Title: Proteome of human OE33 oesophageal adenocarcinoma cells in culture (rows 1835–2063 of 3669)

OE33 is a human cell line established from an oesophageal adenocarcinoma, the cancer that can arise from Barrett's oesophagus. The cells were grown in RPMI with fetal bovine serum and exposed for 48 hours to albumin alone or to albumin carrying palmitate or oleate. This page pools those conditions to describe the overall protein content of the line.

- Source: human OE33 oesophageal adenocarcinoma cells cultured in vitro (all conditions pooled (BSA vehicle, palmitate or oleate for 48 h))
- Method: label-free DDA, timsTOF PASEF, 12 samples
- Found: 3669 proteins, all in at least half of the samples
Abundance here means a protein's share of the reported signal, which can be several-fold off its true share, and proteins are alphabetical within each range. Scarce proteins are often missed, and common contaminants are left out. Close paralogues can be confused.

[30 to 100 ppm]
AASDHPPT (L-aminoadipate-semialdehyde dehydrogenase-phosphopantetheinyl transferase) [Q9NRN7]; ACP1 (Low molecular weight phosphotyrosine protein phosphatase) [P24666]; ADAM9 (Disintegrin and metalloproteinase domain-containing protein 9) [Q13443]; AFG3L2 (Mitochondrial inner membrane m-AAA protease component AFG3L2) [Q9Y4W6]; AGO2 (Protein argonaute-2) [Q9UKV8]; AK3 (GTP:AMP phosphotransferase AK3, mitochondrial) [Q9UIJ7]; AKT1 (RAC-alpha serine/threonine-protein kinase) [P31749]; ALDH16A1 (Aldehyde dehydrogenase family 16 member A1) [Q8IZ83]; ANXA6 (Annexin A6) [P08133]; AQR (RNA helicase aquarius) [O60306]; ARFGAP3 (ADP-ribosylation factor GTPase-activating protein 3) [Q9NP61]; ATAD1 (Outer mitochondrial transmembrane helix translocase) [Q8NBU5]; ATAD3A (ATPase family AAA domain-containing protein 3A) [Q9NVI7]; ATG4B (Cysteine protease ATG4B) [Q9Y4P1]; ATP5MK (ATP synthase F(0) complex subunit k, mitochondrial) [Q96IX5]; ATP5PD (ATP synthase peripheral stalk subunit d, mitochondrial) [O75947]; ATP6AP1 (V-type proton ATPase subunit S1) [Q15904]; ATP6V1A (V-type proton ATPase catalytic subunit A) [P38606]; BCAR1 (Breast cancer anti-estrogen resistance protein 1) [P56945]; BCL2L13 (Bcl-2-like protein 13) [Q9BXK5]; BDH1 (D-beta-hydroxybutyrate dehydrogenase, mitochondrial) [Q02338]; BZW2 (eIF5-mimic protein 1) [Q9Y6E2]; CAMK2D (Calcium/calmodulin-dependent protein kinase type II subunit delta) [Q13557]; CAMK2G (Calcium/calmodulin-dependent protein kinase type II subunit gamma) [Q13555].
CAVIN1 (Caveolae-associated protein 1) [Q6NZI2]; CCDC50 (Coiled-coil domain-containing protein 50) [Q8IVM0]; CCNK (Cyclin-K) [O75909]; CD2AP (CD2-associated protein) [Q9Y5K6]; CDC40 (Pre-mRNA-processing factor 17) [O60508]; CDK7 (Cyclin-dependent kinase 7) [P50613]; CEP164 (Centrosomal protein of 164 kDa) [Q9UPV0]; CHCHD6 (MICOS complex subunit MIC25) [Q9BRQ6]; CHP1 (Calcineurin B homologous protein 1) [Q99653]; CLASP1 (CLIP-associating protein 1) [Q7Z460]; CLCC1 (Chloride channel CLIC-like protein 1) [Q96S66]; COG4 (Conserved oligomeric Golgi complex subunit 4) [Q9H9E3]; COPG2 (Coatomer subunit gamma-2) [Q9UBF2]; COX20 (Cytochrome c oxidase assembly protein COX20, mitochondrial) [Q5RI15]; CPNE1 (Copine-1) [Q99829]; CPSF4 (Cleavage and polyadenylation specificity factor subunit 4) [O95639]; CRLF3 (Cytokine receptor-like factor 3) [Q8IUI8]; CTR9 (RNA polymerase-associated protein CTR9 homolog) [Q6PD62]; CTSZ (Cathepsin Z) [Q9UBR2]; CYBA (Cytochrome b-245 light chain) [P13498]; DARS2 (Aspartate--tRNA ligase, mitochondrial) [Q6PI48]; DBR1 (Lariat debranching enzyme) [Q9UK59]; DDRGK1 (DDRGK domain-containing protein 1) [Q96HY6]; DDX31 (ATP-dependent DNA helicase DDX31) [Q9H8H2].
DDX42 (ATP-dependent RNA helicase DDX42) [Q86XP3]; DECR1 (2,4-dienoyl-CoA reductase [(3E)-enoyl-CoA-producing], mitochondrial) [Q16698]; DIS3L2 (DIS3-like exonuclease 2) [Q8IYB7]; DNAJC9 (DnaJ homolog subfamily C member 9) [Q8WXX5]; DYNC1LI1 (Cytoplasmic dynein 1 light intermediate chain 1) [Q9Y6G9]; ECI2 (Enoyl-CoA delta isomerase 2) [O75521]; EHD2 (EH domain-containing protein 2) [Q9NZN4]; EHF (ETS homologous factor) [Q9NZC4]; EIF2B2 (Translation initiation factor eIF2B subunit beta) [P49770]; EML3 (Echinoderm microtubule-associated protein-like 3) [Q32P44]; EPB41L5 (Band 4.1-like protein 5) [Q9HCM4]; ESRP1 (Epithelial splicing regulatory protein 1) [Q6NXG1]; ESYT1 (Extended synaptotagmin-1) [Q9BSJ8]; EXOSC10 (Exosome complex component 10) [Q01780]; FAH (Fumarylacetoacetase) [P16930]; FIS1 (Mitochondrial fission 1 protein) [Q9Y3D6]; FKBP15 (FK506-binding protein 15) [Q5T1M5]; GAK (Cyclin-G-associated kinase) [O14976]; GCDH (Glutaryl-CoA dehydrogenase, mitochondrial) [Q92947]; GFUS (GDP-L-fucose synthase) [Q13630]; GNAI3 (Guanine nucleotide-binding protein G(i) subunit alpha-3) [P08754]; GNAS (Guanine nucleotide-binding protein G(s) subunit alpha isoforms short) [P63092]; GNPNAT1 (Glucosamine 6-phosphate N-acetyltransferase) [Q96EK6]; GOLGB1 (Golgin subfamily B member 1) [Q14789].
GORASP2 (Golgi reassembly-stacking protein 2) [Q9H8Y8]; GPRC5A (Retinoic acid-induced protein 3) [Q8NFJ5]; GTF3C1 (General transcription factor 3C polypeptide 1) [Q12789]; GTPBP10 (GTP-binding protein 10) [A4D1E9]; HCFC1 (Host cell factor 1) [P51610]; HNRNPLL (Heterogeneous nuclear ribonucleoprotein L-like) [Q8WVV9]; HRAS (GTPase HRas) [P01112]; HYPK (Huntingtin-interacting protein K) [Q9NX55]; IDE (Insulin-degrading enzyme) [P14735]; IFI16 (Gamma-interferon-inducible protein 16) [Q16666]; IGBP1 (Immunoglobulin-binding protein 1) [P78318]; IPO4 (Importin-4) [Q8TEX9]; ITPRID2 (Protein ITPRID2) [P28290]; JUNB (Transcription factor JunB) [P17275]; KDELR1 (ER lumen protein-retaining receptor 1) [P24390]; KDELR2 (ER lumen protein-retaining receptor 2) [P33947]; KDM1A (Lysine-specific histone demethylase 1A) [O60341]; KGD4 (Alpha-ketoglutarate dehydrogenase component 4) [P82909]; KMT2A (Histone-lysine N-methyltransferase 2A) [Q03164]; LARP4 (La-related protein 4) [Q71RC2]; LEMD2 (LEM domain-containing protein 2) [Q8NC56]; LIPA (Lysosomal acid lipase/cholesteryl ester hydrolase) [P38571]; LLPH (Protein LLP homolog) [Q9BRT6]; LRCH4 (Leucine-rich repeat and calponin homology domain-containing protein 4) [O75427].
MACC1 (Metastasis-associated in colon cancer protein 1) [Q6ZN28]; MANF (Mesencephalic astrocyte-derived neurotrophic factor) [P55145]; MAP2K3 (Dual specificity mitogen-activated protein kinase kinase 3) [P46734]; MAPK13 (Mitogen-activated protein kinase 13) [O15264]; MBOAT2 (Membrane-bound glycerophospholipid O-acyltransferase 2) [Q6ZWT7]; MINPP1 (Multiple inositol polyphosphate phosphatase 1) [Q9UNW1]; MOCS2 (Molybdopterin synthase catalytic subunit) [O96007]; MRPL13 (Large ribosomal subunit protein uL13m) [Q9BYD1]; MRPL15 (Large ribosomal subunit protein uL15m) [Q9P015]; MRPL16 (Large ribosomal subunit protein uL16m) [Q9NX20]; MRPS34 (Small ribosomal subunit protein mS34) [P82930]; MRPS7 (Small ribosomal subunit protein uS7m) [Q9Y2R9]; MTHFD2 (Bifunctional methylenetetrahydrofolate dehydrogenase/cyclohydrolase, mitochondrial) [P13995]; MTUS1 (Microtubule-associated tumor suppressor 1) [Q9ULD2]; MTX2 (Metaxin-2) [O75431]; MYBBP1A (Myb-binding protein 1A) [Q9BQG0]; MYO1D (Unconventional myosin-Id) [O94832]; MYO1E (Unconventional myosin-Ie) [Q12965]; NCAPD2 (Condensin complex subunit 1) [Q15021]; NCAPG (Condensin complex subunit 3) [Q9BPX3]; NCOA5 (Nuclear receptor coactivator 5) [Q9HCD5]; NDUFA12 (NADH dehydrogenase [ubiquinone] 1 alpha subcomplex subunit 12) [Q9UI09]; NELFB (Negative elongation factor B) [Q8WX92]; NFS1 (Cysteine desulfurase) [Q9Y697].
NIFK (MKI67 FHA domain-interacting nucleolar phosphoprotein) [Q9BYG3]; NIPSNAP2 (Protein NipSnap homolog 2) [O75323]; NLN (Neurolysin, mitochondrial) [Q9BYT8]; NMD3 (60S ribosomal export protein NMD3) [Q96D46]; NOL10 (Nucleolar protein 10) [Q9BSC4]; NOP16 (Nucleolar protein 16) [Q9Y3C1]; NRBP1 (Nuclear receptor-binding protein) [Q9UHY1]; NUDT2 (Bis(5'-nucleosyl)-tetraphosphatase [asymmetrical]) [P50583]; NUP160 (Nuclear pore complex protein Nup160) [Q12769]; NXF1 (Nuclear RNA export factor 1) [Q9UBU9]; OAS3 (2'-5'-oligoadenylate synthase 3) [Q9Y6K5]; OPLAH (5-oxoprolinase) [O14841]; OXCT1 (Succinyl-CoA:3-ketoacid coenzyme A transferase 1, mitochondrial) [P55809]; OXR1 (Oxidation resistance protein 1) [Q8N573]; PARP4 (Protein mono-ADP-ribosyltransferase PARP4) [Q9UKK3]; PDCD10 (Programmed cell death protein 10) [Q9BUL8]; PDP1 ([Pyruvate dehydrogenase [acetyl-transferring]]-phosphatase 1, mitochondrial) [Q9P0J1]; PDS5B (Sister chromatid cohesion protein PDS5 homolog B) [Q9NTI5]; PHF6 (PHD finger protein 6) [Q8IWS0]; PIGS (GPI-anchor transamidase component PIGS) [Q96S52]; PIP4K2A (Phosphatidylinositol 5-phosphate 4-kinase type-2 alpha) [P48426]; PITRM1 (Presequence protease, mitochondrial) [Q5JRX3]; PKP2 (Plakophilin-2) [Q99959]; PNO1 (RNA-binding protein PNO1) [Q9NRX1].
POLR1D (DNA-directed RNA polymerases I and III subunit RPAC2) [P0DPB6]; POLR2B (DNA-directed RNA polymerase II subunit RPB2) [P30876]; POLR2E (DNA-directed RNA polymerases I, II, and III subunit RPABC1) [P19388]; PPP3R1 (Calcineurin subunit B type 1) [P63098]; PREB (Guanine nucleotide-exchange factor SEC12) [Q9HCU5]; PRKAR1A (cAMP-dependent protein kinase type I-alpha regulatory subunit) [P10644]; PRMT3 (Protein arginine N-methyltransferase 3) [O60678]; PRPF6 (Pre-mRNA-processing factor 6) [O94906]; PSMB10 (Proteasome subunit beta type-10) [P40306]; PTBP3 (Polypyrimidine tract-binding protein 3) [O95758]; PURB (Transcriptional regulator protein Pur-beta) [Q96QR8]; PYCARD (Apoptosis-associated speck-like protein containing a CARD) [Q9ULZ3]; RALB (Ras-related protein Ral-B) [P11234]; RAP2B (Ras-related protein Rap-2b) [P61225]; RASA1 (Ras GTPase-activating protein 1) [P20936]; RAVER1 (Ribonucleoprotein PTB-binding 1) [Q8IY67]; RBBP9 (Serine hydrolase RBBP9) [O75884]; RFC1 (Replication factor C subunit 1) [P35251]; ROCK2 (Rho-associated protein kinase 2) [O75116]; RPF2 (Ribosome production factor 2 homolog) [Q9H7B2]; RPL27A (Large ribosomal subunit protein uL15) [P46776]; RPL36A (Large ribosomal subunit protein eL42) [P83881]; RRP9 (U3 small nucleolar RNA-interacting protein 2) [O43818]; SCIN (Scinderin) [Q9Y6U3].
SCLY (Selenocysteine lyase) [Q96I15]; SEC23A (Protein transport protein Sec23A) [Q15436]; SENP3 (Sentrin-specific protease 3) [Q9H4L4]; SETD7 (Histone-lysine N-methyltransferase SETD7) [Q8WTS6]; SF3A2 (Splicing factor 3A subunit 2) [Q15428]; SGTA (Small glutamine-rich tetratricopeptide repeat-containing protein alpha) [O43765]; SLC1A5 (Neutral amino acid transporter B(0)) [Q15758]; SLC20A2 (Sodium-dependent phosphate transporter 2) [Q08357]; SLC27A2 (Long-chain fatty acid transport protein 2) [O14975]; SLC2A1 (Solute carrier family 2, facilitated glucose transporter member 1) [P11166]; SLC35E1 (Solute carrier family 35 member E1) [Q96K37]; SNRPA (U1 small nuclear ribonucleoprotein A) [P09012]; SNTB2 (Beta-2-syntrophin) [Q13425]; SNX2 (Sorting nexin-2) [O60749]; SNX9 (Sorting nexin-9) [Q9Y5X1]; SOAT1 (Sterol O-acyltransferase 1) [P35610]; SPCS2 (Signal peptidase complex subunit 2) [Q15005]; SREK1 (Splicing regulatory glutamine/lysine-rich protein 1) [Q8WXA9]; SRPRB (Signal recognition particle receptor subunit beta) [Q9Y5M8]; SRSF4 (Serine/arginine-rich splicing factor 4) [Q08170]; STAG1 (Cohesin subunit SA-1) [Q8WVM7]; STXBP2 (Syntaxin-binding protein 2) [Q15833]; SUB1 (Activated RNA polymerase II transcriptional coactivator p15) [P53999]; SUCLG2 (Succinate--CoA ligase [GDP-forming] subunit beta, mitochondrial) [Q96I99].
SURF4 (Surfeit locus protein 4) [O15260]; SYPL1 (Synaptophysin-like protein 1) [Q16563]; TAOK3 (Serine/threonine-protein kinase TAO3) [Q9H2K8]; TBL3 (Transducin beta-like protein 3) [Q12788]; TIPRL (TIP41-like protein) [O75663]; TJP1 (Tight junction protein 1) [Q07157]; TK1 (Thymidine kinase, cytosolic) [P04183]; TM9SF2 (Transmembrane 9 superfamily member 2) [Q99805]; TOR1B (Torsin-1B) [O14657]; TUBB3 (Tubulin beta-3 chain) [Q13509]; TXLNA (Alpha-taxilin) [P40222]; TXNRD2 (Thioredoxin reductase 2, mitochondrial) [Q9NNW7]; UBE2M (NEDD8-conjugating enzyme Ubc12) [P61081]; UBQLN1 (Ubiquilin-1) [Q9UMX0]; UCHL3 (Ubiquitin carboxyl-terminal hydrolase isozyme L3) [P15374]; UPP1 (Uridine phosphorylase 1) [Q16831]; UQCC1 (Ubiquinol-cytochrome c reductase complex assembly factor 1) [Q9NVA1]; URB1 (Nucleolar pre-ribosomal-associated protein 1) [O60287]; USP16 (Ubiquitin carboxyl-terminal hydrolase 16) [Q9Y5T5]; USP9X (Ubiquitin carboxyl-terminal hydrolase 9X) [Q93008]; UTP14A (U3 small nucleolar RNA-associated protein 14 homolog A) [Q9BVJ6]; VPS33B (Vacuolar protein sorting-associated protein 33B) [Q9H267]; VPS45 (Vacuolar protein sorting-associated protein 45) [Q9NRW7]; VPS4A (Vacuolar protein sorting-associated protein 4A) [Q9UN37].
WASHC2A/WASHC2C (WASH complex subunit 2A) [Q641Q2]; WBP11 (WW domain-binding protein 11) [Q9Y2W2]; WDR11 (WD repeat-containing protein 11) [Q9BZH6]; WDR3 (WD repeat-containing protein 3) [Q9UNX4]; WDR43 (WD repeat-containing protein 43) [Q15061]; WDR77 (Methylosome protein WDR77) [Q9BQA1]; XPO5 (Exportin-5) [Q9HAV4]; XRCC1 (DNA repair protein XRCC1) [P18887]; YME1L1 (ATP-dependent zinc metalloprotease YME1L1) [Q96TA2]; YTHDF1 (YTH domain-containing family protein 1) [Q9BYJ9]; ZC3HC1 (Zinc finger C3HC-type protein 1) [Q86WB0]; ZNRD2 (Protein ZNRD2) [O60232]; ZYX (Zyxin) [Q15942].